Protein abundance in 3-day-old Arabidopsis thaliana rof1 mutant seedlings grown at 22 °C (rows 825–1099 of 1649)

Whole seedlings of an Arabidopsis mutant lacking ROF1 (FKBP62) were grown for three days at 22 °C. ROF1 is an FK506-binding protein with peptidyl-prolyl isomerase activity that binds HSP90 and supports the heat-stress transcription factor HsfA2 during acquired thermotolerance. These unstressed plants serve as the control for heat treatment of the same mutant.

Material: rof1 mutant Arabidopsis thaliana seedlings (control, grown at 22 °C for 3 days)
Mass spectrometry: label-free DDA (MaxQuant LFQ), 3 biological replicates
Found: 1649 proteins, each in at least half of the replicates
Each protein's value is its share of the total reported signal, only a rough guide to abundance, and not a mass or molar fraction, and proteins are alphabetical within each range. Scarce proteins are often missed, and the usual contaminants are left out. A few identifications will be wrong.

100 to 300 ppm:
Gene	Protein name
ABCI7	Protein ABCI7, chloroplastic
ACLA-3	ATP-citrate synthase alpha chain protein 3
ADH1	Alcohol dehydrogenase class-P
ADPG2	Polygalacturonase ADPG2
AHA1	ATPase 1, plasma membrane-type
AHASS1	Acetolactate synthase small subunit 1, chloroplastic
AKR4C8	Aldo-keto reductase family 4 member C8
ALBA1	Alba DNA/RNA-binding protein
ALDH10A8	Aminoaldehyde dehydrogenase ALDH10A8, chloroplastic
ALDH12A1	Delta-1-pyrroline-5-carboxylate dehydrogenase 12A1, mitochondrial
AMC4	Metacaspase-4
ASD1	Alpha-L-arabinofuranosidase 1
At1g01080	At1g01080/T25K16_7
At1g01170/F6F3_5	Uncharacterized protein At1g01170/F6F3_5
At1g16350	Inosine-5'-monophosphate dehydrogenase 2
At1g17220	Translation initiation factor IF-2, chloroplastic
At1g18070	Eukaryotic peptide chain release factor GTP-binding subunit
At1g26550	Peptidyl-prolyl cis-trans isomerase
At1g27090	Glycine-rich protein
At1g33040	Nascent polypeptide-associated complex subunit alpha-like protein 5
At1g50380	Prolyl endopeptidase
At1g56190	Phosphoglycerate kinase 2, chloroplastic
At1g58270	Expressed protein
At1g62640	Beta-ketoacyl-[acyl-carrier-protein] synthase III, chloroplastic
At1g72550	Phenylalanine--tRNA ligase beta subunit, cytoplasmic
At1g78850	EP1-like glycoprotein 3
At2g19940	Probable N-acetyl-gamma-glutamyl-phosphate reductase, chloroplastic
At2g20360	NADH dehydrogenase [ubiquinone] 1 alpha subcomplex subunit 9, mitochondrial
At2g21160	Translocon-associated protein subunit alpha
At2g27680	At2g27680/F15K20.22
At2g27730	Uncharacterized protein At2g27730, mitochondrial
At2g30930	Expressed protein
At2g34040	Apoptosis inhibitory protein 5 (API5)
At2g40290	Eukaryotic translation initiation factor 2 subunit alpha homolog
At3g02730	Thioredoxin F1, chloroplastic
At3g08943	ARM repeat superfamily protein
At3g13860	Chaperonin CPN60-like 2, mitochondrial
At3g15260	Probable protein phosphatase 2C 39
At3g17020	AT3g17020/K14A17_14
At3g24170	Glutathione reductase, cytosolic
At3g26720	Alpha-mannosidase At3g26720
At3g53040	Late embryogenesis abundant protein At3g53040
At3g62530	ARM repeat superfamily protein
At4g09670	Uncharacterized oxidoreductase At4g09670
At4g13780	Methionine--tRNA ligase, cytoplasmic
At4g21020	Late embryogenesis abundant protein (LEA) family protein
At4g28440	Uncharacterized protein At4g28440
At4g38220	Aminoacylase-1
At5g05010	Coatomer subunit delta
At5g06060	Tropinone reductase homolog At5g06060
At5g10160	3-hydroxyacyl-[acyl-carrier-protein] dehydratase
At5g13850	Nascent polypeptide-associated complex subunit alpha-like protein 3
At5g19860	At5g19860
At5g26710	Glutamate--tRNA ligase, cytoplasmic
At5g46580	Pentatricopeptide repeat-containing protein At5g46580, chloroplastic
At5g56260	Putative 4-hydroxy-4-methyl-2-oxoglutarate aldolase 3
At5g66530	glucose-6-phosphate 1-epimerase
ATHA2-1	F17A17.37 protein
ATP1	Probable pterin-4-alpha-carbinolamine dehydratase, chloroplastic
BAG7	BAG family molecular chaperone regulator 7
BCAT3	Branched-chain-amino-acid aminotransferase 3, chloroplastic
BGAL10	Beta-galactosidase 10
BPA1	Binding partner of ACD11 1
BXL2	Probable beta-D-xylosidase 2
CAD4	Cinnamyl alcohol dehydrogenase 4
CAP1	Cyclase-associated protein 1
CARA	Carbamoyl phosphate synthase small chain, chloroplastic
CATHB3	Cathepsin B-like protease 3
CBSX1	CBS domain-containing protein CBSX1, chloroplastic
CCH	Copper transport protein CCH
CCT2	T-complex protein 1 subunit beta
CCT5	T-complex protein 1 subunit epsilon
CDSP32	Thioredoxin-like protein CDSP32, chloroplastic
CLPB3	Chaperone protein ClpB3, chloroplastic
CLPP6	ATP-dependent Clp protease proteolytic subunit 6, chloroplastic
CLPR3	ATP-dependent Clp protease proteolytic subunit-related protein 3, chloroplastic
CLPT2	ATP-dependent Clp protease ATP-binding subunit CLPT2, chloroplastic
CML27	Probable calcium-binding protein CML27
COR47	Dehydrin COR47
COX6B-1	Cytochrome c oxidase subunit 6b-1
CP31B	RNA-binding protein CP31B, chloroplastic
CRT2	Calreticulin-2
CSY4	Citrate synthase 4, mitochondrial
CYN	Cyanate hydratase
CYP19-3	Peptidyl-prolyl cis-trans isomerase CYP19-3
CYP38	Peptidyl-prolyl cis-trans isomerase CYP38, chloroplastic
CYS1	Cysteine proteinase inhibitor 1
DAPB1/DAPB2	4-hydroxy-tetrahydrodipicolinate reductase 1, chloroplastic
DIT1	Dicarboxylate transporter 1, chloroplastic
DJA6	Chaperone protein dnaJ A6, chloroplastic
DL4250W	At4g16450
DRMH1	Dormancy-associated protein homolog 1
DRP1A	Phragmoplastin DRP1A
DRP2B	Dynamin-2B
DVR	Divinyl chlorophyllide a 8-vinyl-reductase, chloroplastic
ECR	Very-long-chain enoyl-CoA reductase
EIF2B	Eukaryotic translation initiation factor 2 subunit beta
EMB86	Alanine--tRNA ligase, chloroplastic/mitochondrial
ERF1-2	Eukaryotic peptide chain release factor subunit 1-2
F22D16.19	F22D16.19 protein
F26K24.7	F26K24.7 protein
F7F23.11	GrpE protein homolog
FAB2	Stearoyl-[acyl-carrier-protein] 9-desaturase 7, chloroplastic
FAX3	Protein FATTY ACID EXPORT 3, chloroplastic
FKBP12	Peptidyl-prolyl cis-trans isomerase FKBP12
FKBP15-1	Peptidyl-prolyl cis-trans isomerase FKBP15-1
FSD2	Superoxide dismutase [Fe] 2, chloroplastic
FTSZ1	Cell division protein FtsZ homolog 1, chloroplastic
GAD2	Glutamate decarboxylase 2
GAMMACAL1/GAMMACAL2	Gamma carbonic anhydrase-like 1, mitochondrial
GASA1	Gibberellin-regulated protein 1
GDH1	Glutamate dehydrogenase 1
GDI1	Guanosine nucleotide diphosphate dissociation inhibitor 1
GH3.15	Indole-3-acetic acid-amido synthetase GH3.15
GLP4	Germin-like protein subfamily 2 member 1
GLYK	D-glycerate 3-kinase, chloroplastic
GPX1	Phospholipid hydroperoxide glutathione peroxidase 1, chloroplastic
GRXC1	Glutaredoxin-C1
GRXS12	Monothiol glutaredoxin-S12, chloroplastic
GSDA	Guanosine deaminase
GSH1	Glutamate--cysteine ligase, chloroplastic
GYRA	DNA gyrase subunit A, chloroplastic/mitochondrial
HEME1	Uroporphyrinogen decarboxylase 1, chloroplastic
HISN4	Imidazole glycerol phosphate synthase hisHF, chloroplastic
HOP1	Hsp70-Hsp90 organizing protein 1
HOP2	Hsp70-Hsp90 organizing protein 2
HSBP	Heat shock factor-binding protein
IAR4	Pyruvate dehydrogenase E1 component subunit alpha-2, mitochondrial
IBI1	Aspartate--tRNA ligase 2, cytoplasmic
IDH5	Isocitrate dehydrogenase [NAD] catalytic subunit 5, mitochondrial
ILA	Protein ILITYHIA
IRP5	Alba DNA/RNA-binding protein
IVD	Isovaleryl-CoA dehydrogenase, mitochondrial
KAB1	Probable voltage-gated potassium channel subunit beta
KCR1	Very-long-chain 3-oxoacyl-CoA reductase 1
LHCB3	Chlorophyll a-b binding protein 3, chloroplastic
LIL3.1	Light-harvesting complex-like protein 3 isotype 1, chloroplastic
LIL3.2	Light-harvesting complex-like protein 3 isotype 2, chloroplastic
MAH20.10	Ribosomal RNA small subunit methyltransferase J
MEE4/At2g33220	NADH dehydrogenase [ubiquinone] 1 alpha subcomplex subunit 13-A
MFP1	MAR-binding filament-like protein 1
Mge2	GrpE protein homolog 2, mitochondrial
MLP1	At1g14950/F10B6_18
MORF9	Multiple organellar RNA editing factor 9, chloroplastic
MPH1	Protein MAINTENANCE OF PSII UNDER HIGH LIGHT 1
MRF3	MA3 DOMAIN-CONTAINING TRANSLATION REGULATORY FACTOR 3
MTHFR2	Methylenetetrahydrofolate reductase (NADH) 2
MXC17.8	AT5g24690/MXC17_8
NAD7	NADH dehydrogenase [ubiquinone] iron-sulfur protein 2
NAD9	NADH dehydrogenase [ubiquinone] iron-sulfur protein 3
NAGK	Acetylglutamate kinase, chloroplastic
NAP1;1	Nucleosome assembly protein 1;1
NTF2B	Nuclear transport factor 2B
OEP162	Outer envelope pore protein 16-2, chloroplastic
OHP2	Light-harvesting complex-like protein OHP2, chloroplastic
OST48	Dolichyl-diphosphooligosaccharide--protein glycosyltransferase 48 kDa subunit
OTC	Ornithine transcarbamylase, chloroplastic
P67	Pentatricopeptide repeat-containing protein At4g16390, chloroplastic
PAP13	Probable plastid-lipid-associated protein 13, chloroplastic
PAP2	Probable plastid-lipid-associated protein 2, chloroplastic
PAP26	Bifunctional purple acid phosphatase 26
PARP3	Protein ADP-ribosyltransferase PARP3
PATL4	Patellin-4
PBE1	Proteasome subunit beta type-5-A
PDF1B	Peptide deformylase 1B, chloroplastic/mitochondrial
PDIL1-4	Protein disulfide isomerase-like 1-4
PER21	Peroxidase 21
PFP-BETA1	Pyrophosphate--fructose 6-phosphate 1-phosphotransferase subunit beta 1
PGD1	6-phosphogluconate dehydrogenase, decarboxylating 1, chloroplastic
PGI1	Glucose-6-phosphate isomerase 1, chloroplastic
PGM1	2,3-bisphosphoglycerate-independent phosphoglycerate mutase 1
PHS1	Alpha-glucan phosphorylase 1
PIP1-3	Aquaporin PIP1-3
PLAT1	PLAT domain-containing protein 1
PNP1	Polyribonucleotide nucleotidyltransferase 1, chloroplastic
PPC1	Phosphoenolpyruvate carboxylase 1
PPD5	PsbP domain-containing protein 5, chloroplastic
PPI1	Proton pump-interactor 1
PRF1	Profilin-1
PRF2	Profilin-2
PRP3	Proline-rich protein 3
PTAC17	At1g80480
PURA	Adenylosuccinate synthetase, chloroplastic
PYG7	Tetratricopeptide repeat domain-containing protein PYG7, chloroplastic
PYRB	Aspartate carbamoyltransferase, chloroplastic
RABD2C/RABD2B	Ras-related protein RABD2c
RABG3F/RABG3E	Ras-related protein RABG3f
RAF1.1	Rubisco accumulation factor 1.1, chloroplastic
RANBP1A	Ran-binding protein 1 homolog a
RBP45B	Polyadenylate-binding protein RBP45B
RD2	Adenine nucleotide alpha hydrolases-like superfamily protein
REC2	Protein REDUCED CHLOROPLAST COVERAGE 2
RH6	DEAD-box ATP-dependent RNA helicase 6
RHM1	Trifunctional UDP-glucose 4,6-dehydratase/UDP-4-keto-6-deoxy-D-glucose 3,5-epimerase/UDP-4-keto-L-rhamnose-reductase RHM1
RHON1	Rho-N domain-containing protein 1, chloroplastic
RIQ1	Wiskott-aldrich syndrome family protein, putative (DUF1118)
RNJ	Ribonuclease J
RPL13AD	Large ribosomal subunit protein uL13w
rpl20	Large ribosomal subunit protein bL20c
RPL35	Large ribosomal subunit protein bL35c
RPN11	26S proteasome non-ATPase regulatory subunit 14 homolog
RPN12A	26S proteasome non-ATPase regulatory subunit 8 homolog A
RPN5A	26S proteasome non-ATPase regulatory subunit 12 homolog A
rps11	Small ribosomal subunit protein uS11c
RPS3B	Small ribosomal subunit protein uS3y
RPS7B	Small ribosomal subunit protein eS7y
RPT4B	26S proteasome regulatory subunit S10B homolog B
SAFE1	Rubisco methyltransferase family protein
SBP1	Selenium-binding protein 1
SBT1.4	Subtilisin-like protease SBT1.4
SESA5	2S seed storage protein 5
SHM3	Serine hydroxymethyltransferase 3, chloroplastic
SKU5	Monocopper oxidase-like protein SKU5
SQD1	UDP-sulfoquinovose synthase, chloroplastic
STR1	Thiosulfate/3-mercaptopyruvate sulfurtransferase 1, mitochondrial
T20H2.2	T20H2.2 protein
T22E16.70	2-oxoglutarate dehydrogenase, mitochondrial
TATB	Sec-independent protein translocase protein TATB, chloroplastic
TIF3H1	Eukaryotic translation initiation factor 3 subunit H
TMN9	Transmembrane 9 superfamily member 9
TOC33	Translocase of chloroplast 33, chloroplastic
TOM40-1	Mitochondrial import receptor subunit TOM40-1
TPT	Triose phosphate/phosphate translocator TPT, chloroplastic
TUBB8	Tubulin beta-8 chain
TUBB9	Tubulin beta-9 chain
TWN2	Valine--tRNA ligase, mitochondrial 1
UBC36	Ubiquitin-conjugating enzyme E2 36
UBP12	Ubiquitin C-terminal hydrolase 12
UGT74F2	UDP-glycosyltransferase 74F2
UMK3	UMP-CMP kinase 3
UP3	Stress-response A/B barrel domain-containing protein UP3
VHA-F	V-type proton ATPase subunit F
VHA-H	V-type proton ATPase subunit H
VLN2	Villin-2
WHY1	Single-stranded DNA-binding protein WHY1, chloroplastic
WHY3	Single-stranded DNA-binding protein WHY3, chloroplastic
WIN1	Acetylornithine aminotransferase, chloroplastic/mitochondrial
XK2	Xylulose kinase 2
ZDS1	Zeta-carotene desaturase, chloroplastic/chromoplastic

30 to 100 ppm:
Gene name	Name
ACC1	Acetyl-CoA carboxylase 1
ACLB-2	ATP-citrate synthase beta chain protein 2
ACO2	Aconitate hydratase 2, mitochondrial
ADG2	Glucose-1-phosphate adenylyltransferase large subunit 1, chloroplastic
ADK2	Adenylate kinase 3
APT1	Adenine phosphoribosyltransferase 1, chloroplastic
At1g63660	GMP synthase [glutamine-hydrolyzing]
At2g21530	At2g21530
At2g44920	Thylakoid lumenal 15 kDa protein 1, chloroplastic
At4g39680	SAP domain-containing protein
At5g36230	ARM repeat superfamily protein
At5g39410	Probable mitochondrial saccharopine dehydrogenase-like oxidoreductase At5g39410
At5g63680	Pyruvate kinase
ATS3	Embryo-specific protein ATS3
CCaP2	Cytosolic calcium-binding protein 2
CHI1	Chalcone--flavanone isomerase 1
CYS6	Cysteine proteinase inhibitor 6
FOLD2	Bifunctional protein FolD 2
GAL1	Galactokinase
GRF4	14-3-3-like protein GF14 phi
IDH1/IDH3	Isocitrate dehydrogenase [NAD] regulatory subunit 1, mitochondrial
KPNB1	Importin subunit beta-1
KTI5	Kunitz trypsin inhibitor 5
LYSA1	Diaminopimelate decarboxylase 1, chloroplastic
MRH10.6	Nuclear transport factor 2 (NTF2) family protein with RNA binding (RRM-RBD-RNP motifs) domain-containing protein
MUSE7	28 kDa heat/acid-stable phosphoprotein-like protein
NSP2	Thiohydroximate-O-sulfate sulfur/sulfate-lyase (nitrile-forming) NSP2
OEP64	Outer envelope protein 64, chloroplastic
RH38	DEAD-box ATP-dependent RNA helicase 38
SKL2	Probable inactive shikimate kinase like 2, chloroplastic
SLP1	SPFH/Band 7/PHB domain-containing membrane-associated protein family
SYNC1	Asparagine--tRNA ligase, cytoplasmic 1
TKL-2	Transketolase-2, chloroplastic
VCS	Enhancer of mRNA-decapping protein 4
VHA-d2	V-type proton ATPase subunit d2
VSR4/VSR3	Vacuolar-sorting receptor 4